## BcDNA.GH10614 (Ar3) in Drosophila melanogaster

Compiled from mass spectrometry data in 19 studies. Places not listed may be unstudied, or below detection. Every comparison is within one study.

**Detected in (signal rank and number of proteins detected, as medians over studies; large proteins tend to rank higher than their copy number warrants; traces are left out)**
  prepupa | no. 180 of 6900 (1 study)
  head | no. 190 of 5300 (3 studies, 170 to 300)
  larva | no. 290 of 5100 (2 studies, 130 to 440)
  testis | no. 390 of 5700 (1 study)
  midgut | no. 270 of 1400 (3 studies, 250 to 310)
  S2R+ cells | no. 540 of 4200 (1 study)
  S2 cells (Drosophila melanogaster with Cricket paralysis virus) | no. 380 of 1400 (1 study)
  flight muscle | no. 500 of 2200 (1 study)
  S2 cells | no. 420 of 1400 (1 study)
  embryo | no. 630 of 1600 (1 study)
  female reproductive tract | no. 660 of 1700 (1 study)
  male accessory gland | no. 770 of 1500 (1 study)

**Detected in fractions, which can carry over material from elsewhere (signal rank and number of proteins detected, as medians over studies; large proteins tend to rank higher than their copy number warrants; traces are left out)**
  L2-4 cells, cytoplasm | no. 410 of 3300 (1 study)
  brain, mitochondria | no. 370 of 2000 (1 study)
  L2-4 cells, membranes | no. 890 of 3900 (1 study)

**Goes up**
  P. entomophila infection (16 h) vs uninfected [dissected guts of adult female Drosophila melanogaster]: 1.8-fold (n=5)

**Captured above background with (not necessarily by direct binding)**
  cytosolic V5-TurboID vs lacZ without TurboID [NeutrAvidin pull-downs of biotinylated proteins from fat body of non-ablated Drosophila melanogaster larvae, sampled at the 0 h time point]: 23-fold (n=3)
  anti-BRP immunoprecipitation vs IgG control [immunoprecipitates from synaptosome preparations of adult Drosophila melanogaster heads]: 6.8-fold (n=4)